Title: SARS-CoV-2 infection versus mock in primary human bronchial epithelial cells (1 to 104 of 416)

Primary normal human bronchial epithelial cells from several donors were rested in growth-factor-free basal medium, given PBS as a vehicle, and infected with SARS-CoV-2 at a multiplicity of 3 or mock-infected. They were harvested 36 h later. Each infected culture is compared with a mock culture from the same donor.

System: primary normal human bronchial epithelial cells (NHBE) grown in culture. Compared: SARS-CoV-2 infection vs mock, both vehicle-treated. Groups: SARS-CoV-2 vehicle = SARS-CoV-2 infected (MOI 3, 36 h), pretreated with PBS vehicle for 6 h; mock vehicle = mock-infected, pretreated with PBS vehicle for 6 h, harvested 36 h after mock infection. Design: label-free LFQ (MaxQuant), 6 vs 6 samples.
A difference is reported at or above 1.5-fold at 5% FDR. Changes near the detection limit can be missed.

Of 5400 proteins compared, 224 were higher and 192 lower in “SARS-CoV-2 vehicle” than in “mock vehicle”.

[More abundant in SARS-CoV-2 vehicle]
{"symbol": "N", "protein_id": "P59595", "protein_name": "Nucleoprotein", "organism": "Severe acute respiratory syndrome coronavirus", "factor": "330×", "consistent_replicates": "6/6", "q": "3e-07"}
{"symbol": "S", "protein_id": "P0DTC2", "protein_name": "Spike glycoprotein", "organism": "Severe acute respiratory syndrome coronavirus 2", "factor": "260×", "consistent_replicates": "6/6", "q": "1e-05"}
{"symbol": "IGFBP3", "protein_id": "P17936", "protein_name": "Insulin-like growth factor-binding protein 3", "organism": "Homo sapiens", "factor": "19×", "consistent_replicates": "2/2", "q": 0.001}
{"symbol": "PLAT", "protein_id": "P00750", "protein_name": "Tissue-type plasminogen activator", "organism": "Homo sapiens", "factor": "9.1×", "consistent_replicates": "5/5", "q": 0.0005}
{"symbol": "NMES1", "protein_id": "Q9C002", "protein_name": "Normal mucosa of esophagus-specific gene 1 protein", "organism": "Homo sapiens", "factor": "8.8×", "consistent_replicates": "6/6", "q": 0.0001}
{"symbol": "MMP1", "protein_id": "P03956", "protein_name": "Interstitial collagenase", "organism": "Homo sapiens", "factor": "7×", "consistent_replicates": "5/5", "q": 0.0005}
{"symbol": "C3", "protein_id": "P01024", "protein_name": "Complement C3", "organism": "Homo sapiens", "factor": "6.6×", "consistent_replicates": "6/6", "q": 0.0001}
{"symbol": "FAM20B", "protein_id": "O75063", "protein_name": "Glycosaminoglycan xylosylkinase", "organism": "Homo sapiens", "factor": "5.6×", "consistent_replicates": "2/2", "q": 0.004}
{"symbol": "IL1B", "protein_id": "P01584", "protein_name": "Interleukin-1 beta", "organism": "Homo sapiens", "factor": "5.5×", "consistent_replicates": "6/6", "q": 0.0002}
{"symbol": "GLUL", "protein_id": "P15104", "protein_name": "Glutamine synthetase", "organism": "Homo sapiens", "factor": "5.1×", "consistent_replicates": "6/6", "q": 0.0004}
{"symbol": "FRK", "protein_id": "P42685", "protein_name": "Tyrosine-protein kinase FRK", "organism": "Homo sapiens", "factor": "4.9×", "consistent_replicates": "6/6", "q": 0.0004}
{"symbol": "ICAM1", "protein_id": "P05362", "protein_name": "Intercellular adhesion molecule 1", "organism": "Homo sapiens", "factor": "4.9×", "consistent_replicates": "6/6", "q": 0.0006}
{"symbol": "MUC1", "protein_id": "P15941", "protein_name": "Mucin-1", "organism": "Homo sapiens", "factor": "4.7×", "consistent_replicates": "6/6", "q": 0.003}
{"symbol": "S100P", "protein_id": "P25815", "protein_name": "Protein S100-P", "organism": "Homo sapiens", "factor": "4.6×", "consistent_replicates": "6/6", "q": 0.009}
{"symbol": "IL1A", "protein_id": "P01583", "protein_name": "Interleukin-1 alpha", "organism": "Homo sapiens", "factor": "4.5×", "consistent_replicates": "6/6", "q": "7e-06"}
{"symbol": "MAB21L4", "protein_id": "Q08AI8", "protein_name": "Protein mab-21-like 4", "organism": "Homo sapiens", "factor": "4.5×", "consistent_replicates": "6/6", "q": 0.02}
{"symbol": "PLAUR", "protein_id": "Q03405", "protein_name": "Urokinase plasminogen activator surface receptor", "organism": "Homo sapiens", "factor": "4.2×", "consistent_replicates": "6/6", "q": "3e-06"}
{"symbol": "STEAP4", "protein_id": "Q687X5", "protein_name": "Metalloreductase STEAP4", "organism": "Homo sapiens", "factor": "4.2×", "consistent_replicates": "5/5", "q": 0.002}
{"symbol": "GPRC5A", "protein_id": "Q8NFJ5", "protein_name": "Retinoic acid-induced protein 3", "organism": "Homo sapiens", "factor": "3.9×", "consistent_replicates": "6/6", "q": 0.0001}
{"symbol": "MMP9", "protein_id": "P14780", "protein_name": "Matrix metalloproteinase-9", "organism": "Homo sapiens", "factor": "3.6×", "consistent_replicates": "6/6", "q": 0.0001}
{"symbol": "FBLN1", "protein_id": "P23142", "protein_name": "Fibulin-1", "organism": "Homo sapiens", "factor": "3.6×", "consistent_replicates": "6/6", "q": 0.0002}
{"symbol": "NES", "protein_id": "P48681", "protein_name": "Nestin", "organism": "Homo sapiens", "factor": "3.4×", "consistent_replicates": "5/5", "q": 0.009}
{"symbol": "ADAM8", "protein_id": "P78325", "protein_name": "Disintegrin and metalloproteinase domain-containing protein 8", "organism": "Homo sapiens", "factor": "3.4×", "consistent_replicates": "6/6", "q": 0.0002}
{"symbol": "AKAP12", "protein_id": "Q02952", "protein_name": "A-kinase anchor protein 12", "organism": "Homo sapiens", "factor": "3.3×", "consistent_replicates": "6/6", "q": 0.0001}
{"symbol": "PCDH1", "protein_id": "Q08174", "protein_name": "Protocadherin-1", "organism": "Homo sapiens", "factor": "3.2×", "consistent_replicates": "6/6", "q": 0.004}
{"symbol": "PARD6B", "protein_id": "Q9BYG5", "protein_name": "Partitioning defective 6 homolog beta", "organism": "Homo sapiens", "factor": "3.1×", "consistent_replicates": "6/6", "q": 0.002}
{"symbol": "LCN2", "protein_id": "P80188", "protein_name": "Neutrophil gelatinase-associated lipocalin", "organism": "Homo sapiens", "factor": "3.1×", "consistent_replicates": "6/6", "q": 0.007}
{"symbol": "CLSTN1", "protein_id": "O94985", "protein_name": "Calsyntenin-1", "organism": "Homo sapiens", "factor": "3.1×", "consistent_replicates": "6/6", "q": 0.001}
{"symbol": "TJP3", "protein_id": "O95049", "protein_name": "Tight junction protein ZO-3", "organism": "Homo sapiens", "factor": "3.1×", "consistent_replicates": "5/5", "q": 0.03}
{"symbol": "9b", "protein_id": "P0DTD2", "protein_name": "ORF9b protein", "organism": "Severe acute respiratory syndrome coronavirus 2", "factor": "3.1×", "consistent_replicates": "5/6", "q": 0.03}

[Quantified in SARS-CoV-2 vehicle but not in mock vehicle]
{"gene_name": "7a", "accession": "P0DTC7", "protein": "ORF7a protein", "organism": "Severe acute respiratory syndrome coronavirus 2", "replicates_detected": "6/6"}
{"gene_name": "rep", "accession": "P0DTD1", "protein": "Replicase polyprotein 1ab", "organism": "Severe acute respiratory syndrome coronavirus 2", "replicates_detected": "6/6"}
{"gene_name": "PDE6D", "accession": "O43924", "protein": "Retinal rod rhodopsin-sensitive cGMP 3',5'-cyclic phosphodiesterase subunit delta", "organism": "Homo sapiens", "replicates_detected": "6/6"}
{"gene_name": "FAM177A1", "accession": "Q8N128", "protein": "Protein FAM177A1", "organism": "Homo sapiens", "replicates_detected": "5/6"}
{"gene_name": 8, "accession": "P0DTC8", "protein": "ORF8 protein", "organism": "Severe acute respiratory syndrome coronavirus 2", "replicates_detected": "6/6"}
{"gene_name": "1a", "accession": "P0C6U8", "protein": "Replicase polyprotein 1a", "organism": "Severe acute respiratory syndrome coronavirus", "replicates_detected": "6/6"}
{"gene_name": "DNAJC9", "accession": "Q8WXX5", "protein": "DnaJ homolog subfamily C member 9", "organism": "Homo sapiens", "replicates_detected": "6/6"}
{"gene_name": "CYBC1", "accession": "Q9BQA9", "protein": "Cytochrome b-245 chaperone 1", "organism": "Homo sapiens", "replicates_detected": "6/6"}
{"gene_name": "TMA16", "accession": "Q96EY4", "protein": "Translation machinery-associated protein 16", "organism": "Homo sapiens", "replicates_detected": "6/6"}
{"gene_name": "SIKE1", "accession": "Q9BRV8", "protein": "Suppressor of IKBKE 1", "organism": "Homo sapiens", "replicates_detected": "6/6"}
{"gene_name": "ATP11C", "accession": "Q8NB49", "protein": "Phospholipid-transporting ATPase IG", "organism": "Homo sapiens", "replicates_detected": "5/6"}
{"gene_name": "CASKIN2", "accession": "Q8WXE0", "protein": "Caskin-2", "organism": "Homo sapiens", "replicates_detected": "6/6"}
{"gene_name": "NACC1/NACC2", "accession": "Q96RE7", "protein": "Nucleus accumbens-associated protein 1", "organism": "Homo sapiens", "replicates_detected": "5/6"}
{"gene_name": "RAB3B", "accession": "P20337", "protein": "Ras-related protein Rab-3B", "organism": "Homo sapiens", "replicates_detected": "6/6"}
{"gene_name": "ZFP36", "accession": "P26651", "protein": "mRNA decay activator protein ZFP36", "organism": "Homo sapiens", "replicates_detected": "5/6"}
{"gene_name": "PUSL1", "accession": "Q8N0Z8", "protein": "tRNA pseudouridine synthase-like 1", "organism": "Homo sapiens", "replicates_detected": "5/6"}

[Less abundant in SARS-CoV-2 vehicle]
{"gene": "SPINK5", "accession": "Q9NQ38", "name": "Serine protease inhibitor Kazal-type 5", "factor": "28×", "consistent_replicates": "3/3", "q": 0.01}
{"gene": "ZSCAN18", "accession": "Q8TBC5", "name": "Zinc finger and SCAN domain-containing protein 18", "factor": "9.9×", "consistent_replicates": "4/4", "q": 0.0004}
{"gene": "RPTN", "accession": "Q6XPR3", "name": "Repetin", "factor": "6.7×", "consistent_replicates": "6/6", "q": 0.0002}
{"gene": "NDUFA4", "accession": "O00483", "name": "Cytochrome c oxidase subunit NDUFA4", "factor": "6.6×", "consistent_replicates": "3/3", "q": 0.001}
{"gene": "CARD18", "accession": "P57730", "name": "Caspase recruitment domain-containing protein 18", "factor": "6×", "consistent_replicates": "2/2", "q": 0.02}
{"gene": "CA12", "accession": "O43570", "name": "Carbonic anhydrase 12", "factor": "4.7×", "consistent_replicates": "6/6", "q": 0.0008}
{"gene": "GJA1", "accession": "P17302", "name": "Gap junction alpha-1 protein", "factor": "4.3×", "consistent_replicates": "4/4", "q": 0.0005}
{"gene": "DMKN", "accession": "Q6E0U4", "name": "Dermokine", "factor": "4.2×", "consistent_replicates": "6/6", "q": 0.0006}
{"gene": "GDAP1", "accession": "Q8TB36", "name": "Ganglioside-induced differentiation-associated protein 1", "factor": "4.1×", "consistent_replicates": "5/5", "q": 0.0007}
{"gene": "CCDC8", "accession": "Q9H0W5", "name": "Coiled-coil domain-containing protein 8", "factor": "4.1×", "consistent_replicates": "4/4", "q": 0.0007}
{"gene": "FAM25G/FAM25C/FAM25A", "accession": "B3EWG6", "name": "Protein FAM25G", "factor": "3.8×", "consistent_replicates": "5/6", "q": 0.02}
{"gene": "PTMA", "accession": "P06454", "name": "Prothymosin alpha", "factor": "3.7×", "consistent_replicates": "6/6", "q": 0.004}
{"gene": "SLC6A8", "accession": "P48029", "name": "Sodium- and chloride-dependent creatine transporter 1", "factor": "3.6×", "consistent_replicates": "5/6", "q": 0.007}
{"gene": "CLCA4", "accession": "Q14CN2", "name": "Calcium-activated chloride channel regulator 4", "factor": "3.3×", "consistent_replicates": "6/6", "q": 0.002}
{"gene": "PPP1R3D", "accession": "O95685", "name": "Protein phosphatase 1 regulatory subunit 3D", "factor": "3.3×", "consistent_replicates": "2/2", "q": 0.02}
{"gene": "TENM2", "accession": "Q9NT68", "name": "Teneurin-2", "factor": "3.2×", "consistent_replicates": "6/6", "q": 0.002}
{"gene": "CCND2", "accession": "P30279", "name": "G1/S-specific cyclin-D2", "factor": "3.2×", "consistent_replicates": "6/6", "q": 0.001}
{"gene": "PI3", "accession": "P19957", "name": "Elafin", "factor": "3.1×", "consistent_replicates": "6/6", "q": 0.0005}
{"gene": "LYPD3", "accession": "O95274", "name": "Ly6/PLAUR domain-containing protein 3", "factor": "3×", "consistent_replicates": "6/6", "q": 0.0004}
{"gene": "GJB2", "accession": "P29033", "name": "Gap junction beta-2 protein", "factor": "3×", "consistent_replicates": "6/6", "q": 0.003}
{"gene": "DUT", "accession": "P33316", "name": "Deoxyuridine 5'-triphosphate nucleotidohydrolase, mitochondrial", "factor": "3×", "consistent_replicates": "6/6", "q": 0.006}
{"gene": "GABARAP", "accession": "O95166", "name": "Gamma-aminobutyric acid receptor-associated protein", "factor": "2.8×", "consistent_replicates": "6/6", "q": 0.0002}
{"gene": "FAT2", "accession": "Q9NYQ8", "name": "Protocadherin Fat 2", "factor": "2.8×", "consistent_replicates": "6/6", "q": 0.0006}
{"gene": "CUTA", "accession": "O60888", "name": "Protein CutA", "factor": "2.8×", "consistent_replicates": "6/6", "q": 0.0008}
{"gene": "RIPK4", "accession": "P57078", "name": "Receptor-interacting serine/threonine-protein kinase 4", "factor": "2.7×", "consistent_replicates": "4/4", "q": 0.02}
{"gene": "NTAN1", "accession": "Q96AB6", "name": "Protein N-terminal asparagine amidohydrolase", "factor": "2.7×", "consistent_replicates": "6/6", "q": 0.003}
{"gene": "TLE5", "accession": "Q08117", "name": "TLE family member 5", "factor": "2.7×", "consistent_replicates": "2/2", "q": 0.03}
{"gene": "SH3TC1", "accession": "Q8TE82", "name": "SH3 domain and tetratricopeptide repeat-containing protein 1", "factor": "2.7×", "consistent_replicates": "3/3", "q": 0.02}
{"gene": "VKORC1L1", "accession": "Q8N0U8", "name": "Vitamin K epoxide reductase complex subunit 1-like protein 1", "factor": "2.6×", "consistent_replicates": "2/2", "q": 0.04}
{"gene": "CRNN", "accession": "Q9UBG3", "name": "Cornulin", "factor": "2.5×", "consistent_replicates": "5/6", "q": 0.04}

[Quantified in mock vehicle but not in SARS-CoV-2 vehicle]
{"gene_name": "COX7C", "accession": "P15954", "protein": "Cytochrome c oxidase subunit 7C, mitochondrial", "replicates_detected": "6/6"}
{"gene_name": "STK17B", "accession": "O94768", "protein": "Serine/threonine-protein kinase 17B", "replicates_detected": "6/6"}
{"gene_name": "FOSL2", "accession": "P15408", "protein": "Fos-related antigen 2", "replicates_detected": "6/6"}
{"gene_name": "IPO8", "accession": "O15397", "protein": "Importin-8", "replicates_detected": "6/6"}
{"gene_name": "CETN2/CETN1", "accession": "P41208", "protein": "Centrin-2", "replicates_detected": "6/6"}
{"gene_name": "OTUD1", "accession": "Q5VV17", "protein": "OTU domain-containing protein 1", "replicates_detected": "5/6"}
{"gene_name": "ALG11", "accession": "Q2TAA5", "protein": "GDP-Man:Man(3)GlcNAc(2)-PP-Dol alpha-1,2-mannosyltransferase", "replicates_detected": "6/6"}
{"gene_name": "BRCA2", "accession": "P51587", "protein": "Breast cancer type 2 susceptibility protein", "replicates_detected": "5/6"}
{"gene_name": "SLC25A46", "accession": "Q96AG3", "protein": "Mitochondrial outer membrane protein SLC25A46", "replicates_detected": "6/6"}
{"gene_name": "NHLRC3", "accession": "Q5JS37", "protein": "NHL repeat-containing protein 3", "replicates_detected": "6/6"}
{"gene_name": "KRTDAP", "accession": "P60985", "protein": "Keratinocyte differentiation-associated protein", "replicates_detected": "6/6"}
{"gene_name": "CELSR2", "accession": "Q9HCU4", "protein": "Cadherin EGF LAG seven-pass G-type receptor 2", "replicates_detected": "6/6"}
{"gene_name": "CDC42EP5", "accession": "Q6NZY7", "protein": "Cdc42 effector protein 5", "replicates_detected": "6/6"}
{"gene_name": "MAPK8IP3", "accession": "Q9UPT6", "protein": "C-Jun-amino-terminal kinase-interacting protein 3", "replicates_detected": "5/6"}
{"gene_name": "EPHB3", "accession": "P54753", "protein": "Ephrin type-B receptor 3", "replicates_detected": "5/6"}
{"gene_name": "NBN", "accession": "O60934", "protein": "Nibrin", "replicates_detected": "5/6"}
{"gene_name": "ATM", "accession": "Q13315", "protein": "Serine-protein kinase ATM", "replicates_detected": "6/6"}
{"gene_name": "RHOB", "accession": "P62745", "protein": "Rho-related GTP-binding protein RhoB", "replicates_detected": "6/6"}
{"gene_name": "ADARB1", "accession": "P78563", "protein": "Double-stranded RNA-specific editase 1", "replicates_detected": "5/6"}
{"gene_name": "DFFB", "accession": "O76075", "protein": "DNA fragmentation factor subunit beta", "replicates_detected": "6/6"}
{"gene_name": "MACROD1", "accession": "Q9BQ69", "protein": "ADP-ribose glycohydrolase MACROD1", "replicates_detected": "5/6"}
{"gene_name": "WIZ", "accession": "O95785", "protein": "Protein Wiz", "replicates_detected": "6/6"}
{"gene_name": "LARP6", "accession": "Q9BRS8", "protein": "La-related protein 6", "replicates_detected": "5/6"}
{"gene_name": "THNSL1", "accession": "Q8IYQ7", "protein": "Threonine synthase-like 1", "replicates_detected": "6/6"}
{"gene_name": "PHYH", "accession": "O14832", "protein": "Phytanoyl-CoA dioxygenase, peroxisomal", "replicates_detected": "5/6"}
{"gene_name": "HAUS2", "accession": "Q9NVX0", "protein": "HAUS augmin-like complex subunit 2", "replicates_detected": "6/6"}
{"gene_name": "EYA3", "accession": "Q99504", "protein": "Protein phosphatase EYA3", "replicates_detected": "5/6"}
{"gene_name": "TTC19", "accession": "Q6DKK2", "protein": "Tetratricopeptide repeat protein 19, mitochondrial", "replicates_detected": "5/6"}

Viral nucleoprotein, spike, ORF7a, ORF8 and replicase proteins lead the list. Infected cells show an inflammatory and tissue-remodelling response: interleukin-1α and -1β, ICAM1, complement C3, MMP1 and MMP9, and the plasminogen activators PLAT and PLAU with the receptor PLAUR. Squamous differentiation proteins such as SPINK5, repetin, dermokine and CARD18 dropped, and KRTDAP was not detected in infected cells, which could reflect loss of the more differentiated cells.